## Bos taurus ATAD1 (Outer mitochondrial transmembrane helix translocase)

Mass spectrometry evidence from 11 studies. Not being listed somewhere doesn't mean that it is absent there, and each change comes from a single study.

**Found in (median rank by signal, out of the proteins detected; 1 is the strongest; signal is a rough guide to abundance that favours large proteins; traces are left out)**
soft palate epithelial cells (Bos taurus with Foot-and-mouth disease virus) — #710 of 2400 (1 study)
myoblasts — #1200 of 4800 (1 study)
sperm — #1100 of 2500 (1 study)
kidney — #2000 of 5200 (1 study)
blastocyst — #1400 of 2300 (1 study)
arcuate nucleus — #2100 of 4300 (1 study)
MDBK cells (Bos taurus with Caprine alphaherpesvirus 1) — #1900 of 3100 (1 study)
anterior pituitary — #2200 of 3800 (1 study)
MDBK cells — #2100 of 3100 (1 study)
testis — #2700 of 4400 (1 study)
granulosa cells — #2900 of 4100 (1 study)

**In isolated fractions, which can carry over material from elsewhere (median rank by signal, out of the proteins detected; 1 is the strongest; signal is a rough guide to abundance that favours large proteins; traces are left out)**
heart, mitochondria — #480 of 3500 (1 study)